## Enteropathogenic E. coli EPEC-0 infection versus uninfected human SNU-C5 colorectal cancer cells [1-234 of 469]

SNU-C5 colorectal cancer cells were infected for 2 hours with EPEC-0 and compared with uninfected cells. EPEC-0 is an engineered enteropathogenic E. coli that keeps its type III secretion apparatus but lacks the injected effectors, including the intimin receptor Tir. It therefore shows the host response to bacterial contact without Tir signalling. Lysates include any bacteria still attached to the cells.

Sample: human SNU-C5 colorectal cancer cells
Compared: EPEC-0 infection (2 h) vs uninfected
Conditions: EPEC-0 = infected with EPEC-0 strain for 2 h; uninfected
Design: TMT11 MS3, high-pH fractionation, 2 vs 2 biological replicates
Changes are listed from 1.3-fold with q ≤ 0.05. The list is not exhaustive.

Of 7865 proteins tested, 465 were higher and 4 lower in “EPEC-0” than in “uninfected”.

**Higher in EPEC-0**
cspA Cold shock protein CspA — 60-fold, 2/2 agree, q=0.004
CXCL2 C-X-C motif chemokine 2 from Homo sapiens — 46-fold, 2/2 agree, q=0.005
sodA Superoxide dismutase [Mn] — 39-fold, 2/2 agree, q=0.03
CXCL3 C-X-C motif chemokine 3 from Homo sapiens — 37-fold, 2/2 agree, q=0.005
pheS Phenylalanine--tRNA ligase alpha subunit — 32-fold, 2/2 agree, q=0.05
sucD Succinate--CoA ligase [ADP-forming] subunit alpha — 30-fold, 2/2 agree, q=0.003
rpsF Small ribosomal subunit protein bS6 — 28-fold, 2/2 agree, q=0.003
ydcY Uncharacterized protein YdcY — 27-fold, 2/2 agree, q=0.01
apt Adenine phosphoribosyltransferase — 27-fold, 2/2 agree, q=0.005
rplJ Large ribosomal subunit protein uL10 — 27-fold, 2/2 agree, q=0.001
yeaD Putative glucose-6-phosphate 1-epimerase — 26-fold, 2/2 agree, q=0.005
rpoZ DNA-directed RNA polymerase subunit omega — 25-fold, 2/2 agree, q=0.01
bcp Peroxiredoxin Bcp — 24-fold, 2/2 agree, q=0.004
ydgA Protein YdgA — 24-fold, 2/2 agree, q=0.03
rcsB Transcriptional regulatory protein RcsB — 24-fold, 2/2 agree, q=0.004
ubiK Ubiquinone biosynthesis accessory factor UbiK — 23-fold, 2/2 agree, q=0.008
rplD Large ribosomal subunit protein uL4 — 23-fold, 2/2 agree, q=0.01
ihfA Integration host factor subunit alpha — 23-fold, 2/2 agree, q=0.03
cydA Cytochrome bd-I ubiquinol oxidase subunit 1 — 23-fold, 2/2 agree, q=0.005
secG Protein-export membrane protein SecG — 23-fold, 2/2 agree, q=0.008
aceF Dihydrolipoyllysine-residue acetyltransferase component of pyruvate dehydrogenase complex — 22-fold, 2/2 agree, q=0.001
cspE Cold shock-like protein CspE — 21-fold, 2/2 agree, q=0.001
lepB Signal peptidase I — 21-fold, 2/2 agree, q=0.005
glnH Glutamine-binding periplasmic protein — 21-fold, 2/2 agree, q=0.02
orn Oligoribonuclease — 20-fold, 2/2 agree, q=0.007
thyA Thymidylate synthase — 20-fold, 2/2 agree, q=0.004
proQ RNA chaperone ProQ — 19-fold, 2/2 agree, q=0.02
hupA DNA-binding protein HU-alpha — 19-fold, 2/2 agree, q=0.001
rpsJ Small ribosomal subunit protein uS10 — 19-fold, 2/2 agree, q=0.001
grcA Autonomous glycyl radical cofactor — 19-fold, 2/2 agree, q=0.001
pykF Pyruvate kinase I — 19-fold, 2/2 agree, q=0.001
hns DNA-binding protein H-NS — 19-fold, 2/2 agree, q=0.004
bamC Outer membrane protein assembly factor BamC — 19-fold, 2/2 agree, q=0.004
traT TraT complement resistance protein — 19-fold, 2/2 agree, q=0.004
tmaR Pole-localizer protein TmaR — 18-fold, 2/2 agree, q=0.003
ompX Outer membrane protein X — 18-fold, 2/2 agree, q=0.005
purC Phosphoribosylaminoimidazole-succinocarboxamide synthase — 18-fold, 2/2 agree, q=0.006
fbp Fructose-1,6-bisphosphatase class 1 — 18-fold, 2/2 agree, q=0.01
stpA DNA-binding protein StpA — 18-fold, 2/2 agree, q=0.008
hscA Chaperone protein HscA — 17-fold, 2/2 agree, q=0.006
lptB Lipopolysaccharide export system ATP-binding protein LptB — 17-fold, 2/2 agree, q=0.01
CXCL1 Growth-regulated alpha protein from Homo sapiens — 17-fold, 2/2 agree, q=0.02
pyrH Uridylate kinase — 17-fold, 2/2 agree, q=0.005
tpx Thiol peroxidase — 17-fold, 2/2 agree, q=0.001
pal Peptidoglycan-associated lipoprotein — 16-fold, 2/2 agree, q=0.001
rpmG Large ribosomal subunit protein bL33 — 16-fold, 2/2 agree, q=0.006
rplV Large ribosomal subunit protein uL22 — 16-fold, 2/2 agree, q=0.01
ptsI Phosphoenolpyruvate-protein phosphotransferase — 16-fold, 2/2 agree, q=0.02
cirA Colicin I receptor — 15-fold, 2/2 agree, q=0.001
rpmA Large ribosomal subunit protein bL27 — 15-fold, 2/2 agree, q=0.001
glmS Glutamine--fructose-6-phosphate aminotransferase [isomerizing] — 15-fold, 2/2 agree, q=0.004
gpmI 2,3-bisphosphoglycerate-independent phosphoglycerate mutase — 15-fold, 2/2 agree, q=0.001
fldA Flavodoxin 1 — 15-fold, 2/2 agree, q=0.003
eptC Phosphoethanolamine transferase EptC — 15-fold, 2/2 agree, q=0.008
dsbA Thiol:disulfide interchange protein DsbA — 15-fold, 2/2 agree, q=0.002
rpsR Small ribosomal subunit protein bS18 — 15-fold, 2/2 agree, q=0.005
ymgD Uncharacterized protein YmgD — 15-fold, 2/2 agree, q=0.03
upp Uracil phosphoribosyltransferase — 14-fold, 2/2 agree, q=0.005
mgtA Magnesium-transporting ATPase, P-type 1 — 14-fold, 2/2 agree, q=0.001
atpG ATP synthase gamma chain — 14-fold, 2/2 agree, q=0.01
tdh L-threonine 3-dehydrogenase — 14-fold, 2/2 agree, q=0.008
serS Serine--tRNA ligase — 14-fold, 2/2 agree, q=0.003
rplU Large ribosomal subunit protein bL21 — 14-fold, 2/2 agree, q=0.006
rpe Ribulose-phosphate 3-epimerase — 14-fold, 2/2 agree, q=0.009
glnB Nitrogen regulatory protein P-II 1 — 14-fold, 2/2 agree, q=0.008
ahpC Alkyl hydroperoxide reductase C — 14-fold, 2/2 agree, q=0.001
rpmD Large ribosomal subunit protein uL30 — 14-fold, 2/2 agree, q=0.03
selD Selenide, water dikinase — 14-fold, 2/2 agree, q=0.009
tktA Transketolase 1 — 14-fold, 2/2 agree, q=0.004
rplL Large ribosomal subunit protein bL12 — 14-fold, 2/2 agree, q=0.01
accD Acetyl-coenzyme A carboxylase carboxyl transferase subunit beta — 14-fold, 2/2 agree, q=0.01
rpsL Small ribosomal subunit protein uS12 — 13-fold, 2/2 agree, q=0.01
nrdA Ribonucleoside-diphosphate reductase 1 subunit alpha — 13-fold, 2/2 agree, q=0.03
adk Adenylate kinase — 13-fold, 2/2 agree, q=0.007
yfgM Ancillary SecYEG translocon subunit — 13-fold, 2/2 agree, q=0.006
hmp Flavohemoprotein — 13-fold, 2/2 agree, q=0.008
aspC Aspartate aminotransferase — 13-fold, 2/2 agree, q=0.004
codA Cytosine deaminase — 13-fold, 2/2 agree, q=0.008
nfsB Oxygen-insensitive NAD(P)H nitroreductase — 13-fold, 2/2 agree, q=0.001
can Carbonic anhydrase 2 — 13-fold, 2/2 agree, q=0.005
znuA High-affinity zinc uptake system protein ZnuA — 13-fold, 2/2 agree, q=0.008
pfkA ATP-dependent 6-phosphofructokinase isozyme 1 — 13-fold, 2/2 agree, q=0.01
lpp Major outer membrane lipoprotein Lpp — 13-fold, 2/2 agree, q=0.001
metQ D-methionine-binding lipoprotein MetQ — 13-fold, 2/2 agree, q=0.008
skp Chaperone protein Skp — 13-fold, 2/2 agree, q=0.003
atpA ATP synthase subunit alpha — 13-fold, 2/2 agree, q=0.001
rplE Large ribosomal subunit protein uL5 — 13-fold, 2/2 agree, q=0.001
pepB Peptidase B — 13-fold, 2/2 agree, q=0.008
nrdF Ribonucleoside-diphosphate reductase 2 subunit beta — 13-fold, 2/2 agree, q=0.004
trxA Thioredoxin 1 — 13-fold, 2/2 agree, q=0.01
rpsS Small ribosomal subunit protein uS19 — 13-fold, 2/2 agree, q=0.01
prmB Ribosomal protein uL3 glutamine methyltransferase — 13-fold, 2/2 agree, q=0.005
glpQ Glycerophosphodiester phosphodiesterase, periplasmic — 13-fold, 2/2 agree, q=0.004
nadE NH(3)-dependent NAD(+) synthetase — 13-fold, 2/2 agree, q=0.003
pntB NAD(P) transhydrogenase subunit beta — 13-fold, 2/2 agree, q=0.002
rpsO Small ribosomal subunit protein uS15 — 13-fold, 2/2 agree, q=0.008
rplT Large ribosomal subunit protein bL20 — 12-fold, 2/2 agree, q=0.005
deoD Purine nucleoside phosphorylase DeoD-type — 12-fold, 2/2 agree, q=0.004
ydgH Protein YdgH — 12-fold, 2/2 agree, q=0.03
maeB NADP-dependent malic enzyme — 12-fold, 2/2 agree, q=0.006
yoaB RutC family protein YoaB — 12-fold, 2/2 agree, q=0.008
purM Phosphoribosylformylglycinamidine cyclo-ligase — 12-fold, 2/2 agree, q=0.01
lpdA Dihydrolipoyl dehydrogenase — 12-fold, 2/2 agree, q=0.001
ridA 2-iminobutanoate/2-iminopropanoate deaminase — 12-fold, 2/2 agree, q=0.001
rplS Large ribosomal subunit protein bL19 — 12-fold, 2/2 agree, q=0.001
rpsG Small ribosomal subunit protein uS7 — 12-fold, 2/2 agree, q=0.004
sucA 2-oxoglutarate dehydrogenase E1 component — 12-fold, 2/2 agree, q=0.001
mipA MltA-interacting protein — 12-fold, 2/2 agree, q=0.03
accC Biotin carboxylase — 12-fold, 2/2 agree, q=0.02
infC Translation initiation factor IF-3 — 12-fold, 2/2 agree, q=0.01
slyD FKBP-type peptidyl-prolyl cis-trans isomerase SlyD — 12-fold, 2/2 agree, q=0.007
rplW Large ribosomal subunit protein uL23 — 12-fold, 2/2 agree, q=0.01
asd Aspartate-semialdehyde dehydrogenase — 12-fold, 2/2 agree, q=0.03
rpsN Small ribosomal subunit protein uS14 — 12-fold, 2/2 agree, q=0.004
trpA Tryptophan synthase alpha chain — 11-fold, 2/2 agree, q=0.02
ansB L-asparaginase 2 — 11-fold, 2/2 agree, q=0.003
slyB Outer membrane lipoprotein SlyB — 11-fold, 2/2 agree, q=0.005
hemL Glutamate-1-semialdehyde 2,1-aminomutase — 11-fold, 2/2 agree, q=0.02
rpsT Small ribosomal subunit protein bS20 — 11-fold, 2/2 agree, q=0.001
glnS Glutamine--tRNA ligase — 11-fold, 2/2 agree, q=0.003
fusA Elongation factor G — 11-fold, 2/2 agree, q=0.001
cpxR Transcriptional regulatory protein CpxR — 11-fold, 2/2 agree, q=0.01
leuS Leucine--tRNA ligase — 11-fold, 2/2 agree, q=0.001
talB Transaldolase B — 11-fold, 2/2 agree, q=0.01
fruK 1-phosphofructokinase — 11-fold, 2/2 agree, q=0.02
ptsG PTS system glucose-specific EIICB component — 11-fold, 2/2 agree, q=0.05
pgk Phosphoglycerate kinase — 11-fold, 2/2 agree, q=0.001
gapA Glyceraldehyde-3-phosphate dehydrogenase A — 11-fold, 2/2 agree, q=0.001
mprA Transcriptional repressor MprA — 11-fold, 2/2 agree, q=0.002
ptsH Phosphocarrier protein HPr — 11-fold, 2/2 agree, q=0.002
ileS Isoleucine--tRNA ligase — 11-fold, 2/2 agree, q=0.001
ppa Inorganic pyrophosphatase — 11-fold, 2/2 agree, q=0.006
rpoB DNA-directed RNA polymerase subunit beta — 11-fold, 2/2 agree, q=0.003
eno Enolase — 11-fold, 2/2 agree, q=0.002
gstA Glutathione S-transferase GstA — 11-fold, 2/2 agree, q=0.006
adhE Bifunctional aldehyde-alcohol dehydrogenase AdhE — 11-fold, 2/2 agree, q=0.003
rplR Large ribosomal subunit protein uL18 — 10-fold, 2/2 agree, q=0.003
icd Isocitrate dehydrogenase [NADP] — 10-fold, 2/2 agree, q=0.001
proP Proline/betaine transporter — 10-fold, 2/2 agree, q=0.02
rsuA Ribosomal small subunit pseudouridine synthase A — 10-fold, 2/2 agree, q=0.01
hpt Hypoxanthine phosphoribosyltransferase — 10-fold, 2/2 agree, q=0.01
aroC Chorismate synthase — 10-fold, 2/2 agree, q=0.02
pyrB Aspartate carbamoyltransferase catalytic subunit — 10-fold, 2/2 agree, q=0.03
rpsQ Small ribosomal subunit protein uS17 — 10-fold, 2/2 agree, q=0.008
pta Phosphate acetyltransferase — 10-fold, 2/2 agree, q=0.01
lrp Leucine-responsive regulatory protein — 10-fold, 2/2 agree, q=0.01
crr PTS system glucose-specific EIIA component — 10-fold, 2/2 agree, q=0.01
serA D-3-phosphoglycerate dehydrogenase — 10-fold, 2/2 agree, q=0.002
tldD Metalloprotease TldD — 10-fold, 2/2 agree, q=0.03
glyA Serine hydroxymethyltransferase — 10-fold, 2/2 agree, q=0.03
exbD Biopolymer transport protein ExbD — 10-fold, 2/2 agree, q=0.04
clpP ATP-dependent Clp protease proteolytic subunit — 10-fold, 2/2 agree, q=0.005
rplI Large ribosomal subunit protein bL9 — 10-fold, 2/2 agree, q=0.008
nusA Transcription termination/antitermination protein NusA — 9.9-fold, 2/2 agree, q=0.01
tcyJ L-cystine-binding protein TcyJ — 9.9-fold, 2/2 agree, q=0.006
uspE Universal stress protein E — 9.9-fold, 2/2 agree, q=0.007
sucB Dihydrolipoyllysine-residue succinyltransferase component of 2-oxoglutarate dehydrogenase complex — 9.9-fold, 2/2 agree, q=0.006
pnp Polyribonucleotide nucleotidyltransferase — 9.8-fold, 2/2 agree, q=0.001
prmA Ribosomal protein L11 methyltransferase — 9.8-fold, 2/2 agree, q=0.03
rplN Large ribosomal subunit protein uL14 — 9.8-fold, 2/2 agree, q=0.003
panC Pantothenate synthetase — 9.8-fold, 2/2 agree, q=0.004
groES Co-chaperonin GroES — 9.8-fold, 2/2 agree, q=0.02
aroA 3-phosphoshikimate 1-carboxyvinyltransferase — 9.8-fold, 2/2 agree, q=0.008
malE Maltose/maltodextrin-binding periplasmic protein — 9.7-fold, 2/2 agree, q=0.02
groEL Chaperonin GroEL — 9.7-fold, 2/2 agree, q=0.004
rplO Large ribosomal subunit protein uL15 — 9.7-fold, 2/2 agree, q=0.001
atpF ATP synthase subunit b — 9.6-fold, 2/2 agree, q=0.009
atpD ATP synthase subunit beta — 9.6-fold, 2/2 agree, q=0.001
ahpF Alkyl hydroperoxide reductase subunit F — 9.5-fold, 2/2 agree, q=0.002
dnaK Chaperone protein DnaK — 9.5-fold, 2/2 agree, q=0.001
tsf Elongation factor Ts — 9.5-fold, 2/2 agree, q=0.001
pgm Phosphoglucomutase — 9.4-fold, 2/2 agree, q=0.03
dppA Dipeptide-binding protein — 9.4-fold, 2/2 agree, q=0.001
tig Trigger factor — 9.4-fold, 2/2 agree, q=0.001
maoP Macrodomain Ori protein — 9.3-fold, 2/2 agree, q=0.03
rpmE Large ribosomal subunit protein bL31 — 9.3-fold, 2/2 agree, q=0.01
degQ Periplasmic pH-dependent serine endoprotease DegQ — 9.2-fold, 2/2 agree, q=0.004
rpoA DNA-directed RNA polymerase subunit alpha — 9.2-fold, 2/2 agree, q=0.004
slyA Transcriptional regulator SlyA — 9.2-fold, 2/2 agree, q=0.04
rpsI Small ribosomal subunit protein uS9 — 9.1-fold, 2/2 agree, q=0.004
ydfZ Putative selenoprotein YdfZ — 9.1-fold, 2/2 agree, q=0.008
ackA Acetate kinase — 9.1-fold, 2/2 agree, q=0.001
rpsU Small ribosomal subunit protein bS21 — 9.1-fold, 2/2 agree, q=0.003
iscU Iron-sulfur cluster assembly scaffold protein IscU — 9-fold, 2/2 agree, q=0.006
fbaA Fructose-bisphosphate aldolase class 2 — 9-fold, 2/2 agree, q=0.003
pflB Formate acetyltransferase 1 — 8.9-fold, 2/2 agree, q=0.003
purF Amidophosphoribosyltransferase — 8.9-fold, 2/2 agree, q=0.003
yihI Der GTPase-activating protein YihI — 8.9-fold, 2/2 agree, q=0.03
rplM Large ribosomal subunit protein uL13 — 8.9-fold, 2/2 agree, q=0.001
tyrS Tyrosine--tRNA ligase — 8.9-fold, 2/2 agree, q=0.03
minD Septum site-determining protein MinD — 8.9-fold, 2/2 agree, q=0.02
rpsK Small ribosomal subunit protein uS11 — 8.9-fold, 2/2 agree, q=0.001
udp Uridine phosphorylase — 8.9-fold, 2/2 agree, q=0.02
rpsE Small ribosomal subunit protein uS5 — 8.8-fold, 2/2 agree, q=0.03
mdh Malate dehydrogenase — 8.8-fold, 2/2 agree, q=0.001
nusG Transcription termination/antitermination protein NusG — 8.8-fold, 2/2 agree, q=0.04
yncE Uncharacterized protein YncE — 8.8-fold, 2/2 agree, q=0.02
kdsA 2-dehydro-3-deoxyphosphooctonate aldolase — 8.8-fold, 2/2 agree, q=0.001
rplC Large ribosomal subunit protein uL3 — 8.7-fold, 2/2 agree, q=0.01
pyrD Dihydroorotate dehydrogenase (quinone) — 8.7-fold, 2/2 agree, q=0.04
rpmB Large ribosomal subunit protein bL28 — 8.7-fold, 2/2 agree, q=0.02
ygiM Uncharacterized protein YgiM — 8.6-fold, 2/2 agree, q=0.003
ybiS Probable L,D-transpeptidase YbiS — 8.6-fold, 2/2 agree, q=0.005
yfcZ UPF0381 protein YfcZ — 8.6-fold, 2/2 agree, q=0.02
rpsC Small ribosomal subunit protein uS3 — 8.5-fold, 2/2 agree, q=0.004
rplF Large ribosomal subunit protein uL6 — 8.4-fold, 2/2 agree, q=0.02
dcrB Inner membrane lipoprotein DcrB — 8.3-fold, 2/2 agree, q=0.04
glpD Aerobic glycerol-3-phosphate dehydrogenase — 8.3-fold, 2/2 agree, q=0.005
speA Biosynthetic arginine decarboxylase — 8.3-fold, 2/2 agree, q=0.006
speB Agmatinase — 8.3-fold, 2/2 agree, q=0.001
rplX Large ribosomal subunit protein uL24 — 8.3-fold, 2/2 agree, q=0.03
prlC Oligopeptidase A — 8.2-fold, 2/2 agree, q=0.001
rpsB Small ribosomal subunit protein uS2 — 8.2-fold, 2/2 agree, q=0.02
prs Ribose-phosphate pyrophosphokinase — 8.2-fold, 2/2 agree, q=0.008
fnr Fumarate and nitrate reduction regulatory protein — 8.2-fold, 2/2 agree, q=0.02
ucpA Oxidoreductase UcpA — 8.2-fold, 2/2 agree, q=0.05
rplP Large ribosomal subunit protein uL16 — 8.2-fold, 2/2 agree, q=0.001
secB Protein-export protein SecB — 8.2-fold, 2/2 agree, q=0.01
lysS Lysine--tRNA ligase — 8.1-fold, 2/2 agree, q=0.008
fabA 3-hydroxydecanoyl-[acyl-carrier-protein] dehydratase — 8.1-fold, 2/2 agree, q=0.006
hldD ADP-L-glycero-D-manno-heptose-6-epimerase — 8.1-fold, 2/2 agree, q=0.005
fkpA FKBP-type peptidyl-prolyl cis-trans isomerase FkpA — 7.9-fold, 2/2 agree, q=0.001
yciI Protein YciI — 7.9-fold, 2/2 agree, q=0.005
gcvP Glycine dehydrogenase (decarboxylating) — 7.9-fold, 2/2 agree, q=0.006
yfdX Protein YfdX — 7.9-fold, 2/2 agree, q=0.006
tolC Outer membrane protein TolC — 7.9-fold, 2/2 agree, q=0.006
nuoE NADH-quinone oxidoreductase subunit E — 7.8-fold, 2/2 agree, q=0.04
deoB Phosphopentomutase — 7.8-fold, 2/2 agree, q=0.005
mlaC Intermembrane phospholipid transport system binding protein MlaC — 7.8-fold, 2/2 agree, q=0.01
fliC Flagellin — 7.8-fold, 2/2 agree, q=0.008

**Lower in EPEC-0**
TXNIP Thioredoxin-interacting protein — 2.2-fold, 2/2 agree, q=0.02
AHR Aryl hydrocarbon receptor — 1.5-fold, 2/2 agree, q=0.05
KLK10 Kallikrein-10 — 1.4-fold, 2/2 agree, q=0.02
STMN3 Stathmin-3 — 1.4-fold, 2/2 agree, q=0.05

Most increases are E. coli proteins, such as cold shock proteins, ribosomal proteins and periplasmic binders, from bacteria bound to the cells. These are not detected in uninfected cells, so their fold values measure bacterial presence against background rather than induction. On the host side, the chemokines CXCL2 and CXCL3 rise sharply, consistent with an inflammatory response to bacterial contact, while thioredoxin-interacting protein (TXNIP) falls.